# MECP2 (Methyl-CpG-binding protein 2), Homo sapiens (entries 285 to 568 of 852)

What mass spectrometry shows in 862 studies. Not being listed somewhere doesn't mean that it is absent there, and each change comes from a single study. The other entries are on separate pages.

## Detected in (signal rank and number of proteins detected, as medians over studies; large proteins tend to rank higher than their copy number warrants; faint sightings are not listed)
  293T cells [#2700 of 7600 (1 study)]
  interventricular septum [#2300 of 5400 (1 study)]
  head and neck squamous cell carcinoma tumor [#3000 of 9200 (1 study)]
  skeletal muscle myotubes [#1800 of 3300 (1 study)]
  H226 cells [#1700 of 3100 (1 study)]
  hepatocytes [#2200 of 5100 (3 studies, 1300 to 2600)]
  1BR3-hTERT cells [#2700 of 7400 (1 study)]
  N/TERT-1 keratinocytes [#2600 of 6900 (1 study)]
  293T cells (Homo sapiens with Severe acute respiratory syndrome coronavirus 2) [#2700 of 7600 (1 study)]
  LNCaP AI cells [#2600 of 6700 (1 study)]
  iPSC-derived astrocytes (Homo sapiens with JC polyomavirus) [#2700 of 7600 (1 study)]
  22Rv1 cells [#2500 of 6300 (2 studies, 2400 to 2600)]
  RD cells (Homo sapiens with Enterovirus A71) [#1600 of 2600 (1 study)]
  substantia nigra [#2200 of 5000 (2 studies, 1700 to 2700)]
  Calu-3 cells [#2700 of 7400 (2 studies, 2400 to 3100)]
  HFFF-TERT fibroblasts (Homo sapiens with human cytomegalovirus) [#2400 of 5800 (1 study)]
  iPSC-derived cardiac cells [#2600 of 6800 (1 study)]
  CD8+ CAR-T cells [#2600 of 6400 (1 study)]
  HFFF-TERT fibroblasts [#2700 of 6900 (2 studies, 2500 to 2800)]
  stem cell-derived cardiomyocyte aggregates [#2000 of 4000 (1 study)]
  neutrophils [#1800 of 3100 (4 studies, 1300 to 2000)]
  gastric cancer cell lines [#2800 of 7500 (1 study)]
  OVSAHO cells [#2300 of 5000 (1 study)]
  SK-OV-3 cells [#2100 of 4400 (4 studies, 1100 to 2800)]
  HFFF-TERT fibroblasts (Homo sapiens with Vaccinia virus) [#2700 of 6900 (2 studies, 2600 to 2800)]
  SK-N-BE(2) cells (Homo sapiens with Human alphaherpesvirus 3) [#2400 of 5600 (1 study)]
  pancreatic cancer cell lines [#1900 of 3500 (1 study)]
  SK-N-BE(2) cells [#2600 of 6600 (2 studies, 2300 to 3000)]
  HUVEC [#2800 of 7500 (4 studies, 2600 to 4100)]
  dermal fibroblasts [#2600 of 6200 (4 studies, 1200 to 4500)]
  colorectal adenoma [#2400 of 5200 (2 studies, 2000 to 2700)]
  monocytes [#1900 of 3400 (2 studies)]
  colorectal cancer organoids [#2600 of 6200 (1 study)]
  TEX cells [#2700 of 6800 (1 study)]
  Panc 10.05 cells [#2400 of 5500 (1 study)]
  LS180 cells [#3400 of 11000 (1 study)]
  HPAF-II cells [#2300 of 4900 (1 study)]
  MFM223 and MDA-MB-231 cells [#2800 of 6900 (1 study)]
  SW480 and SW620 cells [#2000 of 3700 (1 study)]
  MOLT-4 cells [#2500 of 5600 (2 studies, 2300 to 2700)]
  Caco-2 cells [#2600 of 6300 (2 studies, 1500 to 3700)]
  MDA-MB-231 cells [#2600 of 6300 (14 studies, middle half 2400 to 3000)]
  cardiac microtissues [#1800 of 2800 (1 study)]
  LNCaP cells [#2400 of 5100 (6 studies, 1100 to 5000)]
  frontal lobe [#1800 of 3000 (1 study)]
  prostate tumor orthograft (Homo sapiens with Mus musculus) [#1700 of 2700 (1 study)]
  pancreatic β-like cell spheroids [#1600 of 2400 (1 study)]
  CuFi-5 cells [#2100 of 3700 (1 study)]
  skin fibroblasts [#2600 of 5700 (3 studies, 2500 to 3600)]
  HAP1 cells [#2900 of 7200 (8 studies, middle half 2400 to 4000)]
  EBC-1 cells [#2900 of 7100 (1 study)]
  Purkinje cells [#2000 of 3400 (1 study)]
  U937 cells [#2600 of 5800 (5 studies, 2000 to 4000)]
  AsPC-1 cells [#2800 of 6700 (1 study)]
  mammary epithelial and breast cancer cell lines [#2300 of 4300 (1 study)]
  peripheral blood leukocytes [#2200 of 4100 (1 study)]
  occipital artery [#2200 of 4200 (1 study)]
  microglia [#3000 of 7200 (1 study)]
  liver sinusoidal endothelial cells [#2900 of 6800 (1 study)]
  1321N1 cells [#3600 of 11000 (1 study)]
  SW480 cells [#3100 of 7900 (5 studies, 2200 to 3500)]
  jejunal enterocytes [#2800 of 6200 (1 study)]
  small airway [#1800 of 2600 (1 study)]
  PSN1 cells [#3300 of 8900 (1 study)]
  bone marrow mesenchymal stromal cells [#2500 of 4800 (2 studies, 2400 to 2500)]
  COR-L24 cells [#3300 of 8500 (1 study)]
  Panc-1 cells [#2900 of 6600 (5 studies, 1700 to 3800)]
  HLE-B3 cells [#2400 of 4600 (1 study)]
  HMC3 cells [#3200 of 8100 (2 studies, 1600 to 4800)]
  parietal cortex [#2200 of 3700 (1 study)]
  3D bone model [#2100 of 3300 (1 study)]
  cardiac organoids [#2600 of 5200 (2 studies, 1300 to 3900)]
  iPSC-derived midbrain progenitor cells [#2900 of 6700 (1 study)]
  VCaP cells [#2800 of 6300 (2 studies, 1900 to 3700)]
  KMS-34 cells [#2500 of 4700 (1 study)]
  HFF-1 cells (Homo sapiens with Human betaherpesvirus 5) [#2600 of 5100 (1 study)]
  JJN-3 cells [#3300 of 8400 (1 study)]
  KCNR cells [#3400 of 8700 (1 study)]
  MCF-7 cells [#2900 of 6500 (16 studies, middle half 2000 to 3800)]
  cancer cell lines [#3000 of 6900 (2 studies, 1900 to 4200)]
  KURAMOCHI cells [#2600 of 5100 (1 study)]
  SET-2 cells [#2800 of 5900 (1 study)]
  WM239A cells [#3100 of 7200 (1 study)]
  GAMG cells [#3100 of 7000 (2 studies, 2900 to 3200)]
  glioma stem cells [#3100 of 7000 (3 studies, 2000 to 3500)]
  Huh7 cells (Homo sapiens with Severe acute respiratory syndrome coronavirus 2) [#3200 of 7600 (1 study)]
  SU.86.86 cells [#3300 of 7900 (1 study)]
  U2OS cells [#3000 of 6700 (9 studies, middle half 2500 to 3500)]
  liver [#2600 of 4900 (13 studies, middle half 2400 to 2900)]
  colon mucosa [#2500 of 4600 (2 studies, 1800 to 3200)]
  iPSC-derived midbrain dopaminergic neurons [#3100 of 6800 (2 studies, 2000 to 4100)]
  medulla oblongata [#2000 of 2900 (1 study)]
  MCF10A cells [#3100 of 6800 (4 studies, 2200 to 3600)]
  THP-1 cells [#2900 of 6000 (9 studies, middle half 2600 to 3100)]
  A549-hACE2 cells [#3100 of 6700 (1 study)]
  SH-SY5Y cells [#3400 of 8000 (10 studies, middle half 2800 to 3700)]
  NB4 cells [#2900 of 6000 (1 study)]
  DAOY cells [#3200 of 7000 (1 study)]
  enteroids [#3000 of 6300 (1 study)]
  HMy2.C1R cells [#3300 of 7700 (1 study)]
  soleus muscle [#2600 of 4700 (2 studies, 1200 to 4000)]
  NCI-H1975 cells [#3400 of 7900 (1 study)]
  A549-hACE2 cells (Homo sapiens with Severe acute respiratory syndrome coronavirus 2) [#3100 of 6700 (1 study)]
  SKOV3-IP1 cells [#3000 of 6300 (1 study)]
  A549 cells [#3300 of 7400 (14 studies, middle half 2600 to 3600)]
  monocyte-derived macrophages [#2900 of 5700 (4 studies, 990 to 3500)]
  HEK293 cells [#3200 of 7100 (28 studies, middle half 2400 to 3700)]
  low-density neutrophils [#2100 of 3100 (1 study)]
  Jurkat cells [#3300 of 7500 (9 studies, middle half 2800 to 4200)]
  acute myeloid leukemia cells [#2500 of 4300 (1 study)]
  DKFZ-BT40 cells [#2900 of 5600 (1 study)]
  temporal artery [#2500 of 4200 (1 study)]
  pluripotent stem cells [#2900 of 5600 (1 study)]
  coronary artery endothelial cells [#2700 of 4800 (2 studies, 2600 to 2800)]
  embryonic stem cells [#3500 of 8100 (4 studies, 2400 to 4500)]
  BT40 cells [#2700 of 4600 (1 study)]
  osteosarcoma cells [#3300 of 7100 (1 study)]
  BT-474 cells [#3100 of 6100 (3 studies, 2700 to 3900)]
  A549 cells (Homo sapiens with Simian adenovirus Y25 with Severe acute respiratory syndrome coronavirus 2) [#3100 of 6400 (1 study)]
  right atrial appendage [#2500 of 3900 (1 study)]
  intestinal organoid monolayers (Homo sapiens with microbial community) [#3100 of 6300 (1 study)]
  colon organoids [#3300 of 6800 (1 study)]
  ABC-1 cells [#2300 of 3300 (1 study)]
  NIH:OVCAR-3 cells [#2800 of 4900 (1 study)]
  HEK293T cells [#3000 of 5800 (21 studies, middle half 1900 to 3100)]
  KG-1a cells [#3100 of 6000 (1 study)]
  LS174T cells [#3100 of 6000 (1 study)]
  OCI-AML2 cells [#2900 of 5200 (2 studies, 1900 to 3900)]
  Huh7 cells [#3500 of 7600 (7 studies, 2900 to 5300)]
  PL-21 cells [#3000 of 5700 (1 study)]
  LPS141 cells [#3300 of 6600 (1 study)]
  MV4-11 cells [#3300 of 6700 (4 studies, 1500 to 3600)]
  HaCaT cells [#3700 of 8400 (3 studies, 3300 to 3700)]
  skull bone marrow [#2600 of 4300 (1 study)]
  OMM2.5 cells [#2300 of 3400 (1 study)]
  UT-7 cells [#3100 of 5900 (1 study)]
  T-REx-293 cells [#3400 of 7100 (2 studies, 3200 to 3600)]
  urothelial cells (Homo sapiens with BK polyomavirus) [#3500 of 7500 (1 study)]
  WaGa cells (Homo sapiens with Merkel cell polyomavirus) [#2600 of 4200 (1 study)]
  bronchial epithelial cells (Homo sapiens with Severe acute respiratory syndrome coronavirus 2) [#3000 of 5400 (1 study)]
  OVCAR-8 cells [#3300 of 6600 (1 study)]
  cultured adipocytes [#3100 of 6000 (1 study)]
  dermal microvascular endothelial cells [#3300 of 6700 (2 studies, 2200 to 4500)]
  urothelial cells [#3500 of 7500 (1 study)]
  CHME3 cells [#2500 of 3800 (1 study)]
  Caco-2 cells (Homo sapiens with Severe acute respiratory syndrome coronavirus 2) [#3000 of 5200 (3 studies, 2200 to 3700)]
  K562 cells [#3400 of 7000 (15 studies, middle half 2900 to 4100)]
  NCI-H2030 cells [#3100 of 5600 (2 studies, 2500 to 3700)]
  embryoid bodies [#3500 of 7200 (1 study)]
  Hep3B2.1-7 cells [#3400 of 6600 (1 study)]
  T47D cells [#3300 of 6200 (2 studies, 2900 to 3700)]
  A549-ACE2 cells [#3000 of 5100 (1 study)]
  KGN cells [#2800 of 4600 (2 studies)]
  mature monocyte-derived dendritic cells [#2600 of 3800 (1 study)]
  macrophages [#2600 of 3900 (1 study)]
  HaCaT cells (Homo sapiens with Human alphaherpesvirus 1) [#3200 of 5800 (1 study)]
  Kasumi-1 cells [#3000 of 5200 (2 studies, 2800 to 3300)]
  Huh7 cells (Homo sapiens with MERS coronavirus) [#3500 of 6900 (1 study)]
  CaOV3 cells [#3000 of 5000 (1 study)]
  DLD-1 cells [#4000 of 8900 (3 studies, 2200 to 4200)]
  EOL-1 cells [#3200 of 5900 (1 study)]
  MDA-MB-231-LM2 cells [#3200 of 5600 (1 study)]
  keratinocytes [#2600 of 3800 (1 study)]
  placenta barrier model [#3600 of 7000 (1 study)]
  ovarian clear cell carcinoma cells [#3300 of 6100 (1 study)]
  iPSC-derived myoblasts [#3200 of 5700 (1 study)]
  primary hepatocytes [#3100 of 5400 (2 studies, 3000 to 3300)]
  cultured breast cell line [#3600 of 6900 (1 study)]
  bronchial epithelial cells (Homo sapiens with Severe acute respiratory syndrome-related coronavirus) [#3100 of 5400 (1 study)]
  BLM cells [#3800 of 7700 (1 study)]
  bronchial epithelial cells [#3200 of 5500 (1 study)]
  U-87 MG cells [#3800 of 7900 (2 studies, 2900 to 4700)]
  GSC456 glioblastoma stem cells [#3600 of 7000 (1 study)]
  A375 cells [#3600 of 6800 (7 studies, 1700 to 4300)]
  monocyte-derived mature dendritic cells [#2700 of 3800 (1 study)]
  osteoblasts [#3600 of 7100 (1 study)]
  Mono-Mac-6 cells [#3400 of 6000 (1 study)]
  H460 cells [#3500 of 6500 (1 study)]
  SUM159PT cells [#3200 of 5600 (4 studies, 1500 to 3800)]
  monocyte-derived mature dendritic cells (Homo sapiens with Human alphaherpesvirus 1) [#2700 of 3900 (1 study)]
  limbal epithelial stem cells [#2800 of 4100 (1 study)]
  SW620 cells [#3700 of 7200 (2 studies, 3300 to 4100)]
  liver endothelial cells [#4000 of 8400 (1 study)]
  blood outgrowth endothelial cells [#4000 of 8300 (1 study)]
  GP2d cells [#3500 of 6200 (1 study)]
  ME-1 cells [#3300 of 5800 (1 study)]
  U251 cells [#3600 of 6600 (2 studies, 2700 to 4500)]
  rectal cancer [#2800 of 4000 (1 study)]
  hTERT RPE-1 cells [#3700 of 7100 (1 study)]
  A549-ACE2 cells (Homo sapiens with Severe acute respiratory syndrome coronavirus 2) [#3300 of 5400 (2 studies, 2800 to 3800)]
  foreskin fibroblasts [#3800 of 7200 (1 study)]
  prostate cancer cells [#4100 of 8400 (2 studies, 3600 to 4600)]
  IGROV1 cells [#3200 of 5200 (1 study)]
  skull [#3200 of 5100 (1 study)]
  Ishikawa cells [#3300 of 5400 (2 studies, 2400 to 4200)]
  AC16 cells [#3700 of 6500 (2 studies, 3300 to 4000)]
  CD4+ CAR-T cells [#3300 of 5100 (1 study)]
  MEG-01 cells [#3900 of 7300 (2 studies, 3700 to 4100)]
  mesangial cells [#3800 of 6800 (1 study)]
  Huh7 xenograft tumor (Homo sapiens with Mus musculus) [#3000 of 4400 (1 study)]
  cardiac endothelial cells [#4200 of 8400 (1 study)]
  HepG2 cells [#4000 of 7700 (13 studies, middle half 3400 to 4400)]
  MOLM-13 cells [#3500 of 5800 (3 studies, 2200 to 4000)]
  HT-1080 cells [#4300 of 8500 (2 studies, 3900 to 4700)]
  renal proximal tubular epithelial cells [#4000 of 7500 (1 study)]
  renal proximal tubular epithelial cells (Homo sapiens with BK polyomavirus) [#4000 of 7500 (1 study)]
  endothelial colony forming cells [#4300 of 8300 (1 study)]
  lung endothelial cells [#4300 of 8500 (1 study)]
  kidney endothelial cells [#4300 of 8500 (1 study)]
  OCI-AML3 cells [#3400 of 5200 (2 studies, 2600 to 4200)]
  aortic smooth muscle cells [#3500 of 5300 (1 study)]
  intestinal epithelial cell monolayers [#3500 of 5500 (1 study)]
  LM3 cells [#3500 of 5300 (1 study)]
  SK-MEL-2 cells [#3900 of 6600 (1 study)]
  vertebra [#3600 of 5700 (1 study)]
  HL-60 cells [#3600 of 5600 (2 studies, 3500 to 3700)]
  induced pluripotent stem cells [#4200 of 7700 (10 studies, middle half 3400 to 4400)]
  myotubes [#3400 of 4800 (1 study)]
  MM6 cells [#3700 of 5900 (1 study)]
  HCT116 cells [#4100 of 7100 (12 studies, middle half 3300 to 4600)]
  HEK293 Flp-In cells [#4500 of 8400 (1 study)]
  bone marrow mesenchymal stem cells [#4100 of 7100 (1 study)]
  RS4;11 cells [#3800 of 5800 (1 study)]
  HFFF2 cells [#4000 of 6700 (1 study)]
  A431 cells [#4400 of 8000 (2 studies, 4200 to 4600)]
  HEL92.1.7 cells [#3800 of 5800 (1 study)]
  LS1034 cells [#4400 of 7900 (1 study)]
  MM.1S cells [#3700 of 5400 (3 studies, 2600 to 4800)]
  OCI-AML5 cells [#3900 of 5900 (1 study)]
  hESC-derived organoids [#4300 of 7200 (1 study)]
  aortic endothelial cells [#4700 of 8600 (1 study)]
  A375R cells [#3800 of 5600 (1 study)]
  KG-1 cells [#3900 of 6000 (1 study)]
  MAST109 cells [#4800 of 8700 (1 study)]
  giant cell tumor of bone cells [#4300 of 7000 (1 study)]
  PLB-985 cells [#3900 of 5900 (1 study)]
  KM12 cells [#4200 of 6700 (1 study)]
  A549-ACE2 cells (Homo sapiens with Severe acute respiratory syndrome-related coronavirus) [#3900 of 5700 (1 study)]
  KM12L4a cells [#3800 of 5600 (1 study)]
  stem cell-derived cerebral organoids [#3800 of 5600 (1 study)]
  SKM-1 cells [#4000 of 6000 (1 study)]
  liver spheroids [#4000 of 5900 (1 study)]
  LX-2 cells [#4400 of 7300 (2 studies, 4000 to 4800)]
  BJ-5ta cells [#4200 of 6400 (1 study)]
  QBI-293 cells [#4400 of 7000 (1 study)]
  brain endothelial cells [#4800 of 8500 (1 study)]
  SEM cells [#4800 of 8100 (1 study)]
  cervical squamous cell carcinoma cells [#4200 of 6300 (1 study)]
  OV81.2 cells [#4500 of 7200 (1 study)]
  LP-1 cells [#4900 of 8100 (1 study)]
  colon cancer cells [#4200 of 6100 (1 study)]
  U1 cells (Homo sapiens with Human immunodeficiency virus 1) [#4400 of 6400 (1 study)]
  SK-MEL-147 cells [#4900 of 8000 (1 study)]
  HFFF2 cells (Homo sapiens with Human betaherpesvirus 5) [#4500 of 6800 (1 study)]
  iPSC-derived macrophages [#4700 of 7200 (2 studies, 3600 to 5900)]
  skin organoid epidermis [#4800 of 7100 (1 study)]
  trophectoderm-like cells [#5400 of 8600 (1 study)]
  OPM-2 cells [#5200 of 8100 (1 study)]
  Ewing sarcoma cells [#5000 of 7300 (1 study)]
  neural stem cells [#5300 of 8400 (2 studies, 3800 to 6900)]
  lymphoma cell lines [#5800 of 9100 (1 study)]
  Flp-In 293 cells [#5300 of 7700 (1 study)]

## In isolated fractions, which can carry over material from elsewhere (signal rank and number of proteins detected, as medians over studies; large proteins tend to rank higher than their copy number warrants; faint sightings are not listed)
  stomach, ultrafiltrate below 10 kDa [#180 of 1700 (1 study)]
  cerebral cortex, microvessels [#460 of 6100 (1 study)]
  RPE-1 cells, cell-derived extracellular matrix [#270 of 1200 (1 study)]
  RPE1 cells, chromatin [#590 of 4600 (1 study)]
  engineered vascular tissue, ECM-enriched extract (guanidine) [#780 of 7800 (1 study)]
  RPE1 cells, DNA-protein cross-links [#420 of 2200 (1 study)]
  brain microvessels, microvessels [#370 of 1600 (1 study)]
  HEK293 cells, chromatin [#680 of 4500 (1 study)]
  HAP1 cells, nucleus [#500 of 2400 (1 study)]
  U2OS cells, chromatin [#680 of 4400 (2 studies, 650 to 710)]
  HEK293T cells, SEC61b-positive ER membrane vesicles [#430 of 1700 (1 study)]
  BEAS-2B cells, nucleus [#620 of 3600 (1 study)]
  retina, lysis buffer extract [#720 of 4400 (1 study)]
  HEK293F cells, nucleus [#820 of 5100 (1 study)]
  retina, RIPA buffer extract [#810 of 4600 (1 study)]
  LNCaP cells, extracellular vesicles [#780 of 3800 (1 study)]
  HEK293 cells, Sarkosyl-soluble fraction [#800 of 3300 (1 study)]
  KBM-7 cells, chromatin [#840 of 3200 (1 study)]
  MDA-MB-231 cells, nucleus [#1000 of 4600 (1 study)]
  PC-3 cells, extracellular vesicles [#890 of 3600 (1 study)]
  HCT116 cells, nucleus [#790 of 2700 (1 study)]
  hippocampus, RIPA buffer extract [#1000 of 4200 (1 study)]